Title: FMO3 – Flavin-containing monooxygenase 3 in Bos taurus

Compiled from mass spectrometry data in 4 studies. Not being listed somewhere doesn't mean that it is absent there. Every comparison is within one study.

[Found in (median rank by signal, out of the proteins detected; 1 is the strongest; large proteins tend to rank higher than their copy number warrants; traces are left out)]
kidney: no. 33 of 5200 (1 study)
liver: no. 450 of 720 (1 study)
submandibular gland: no. 1300 of 3100 (1 study)

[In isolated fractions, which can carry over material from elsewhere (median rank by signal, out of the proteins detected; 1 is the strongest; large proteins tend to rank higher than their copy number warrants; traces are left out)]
liver, membranes: no. 15 of 1000 (1 study)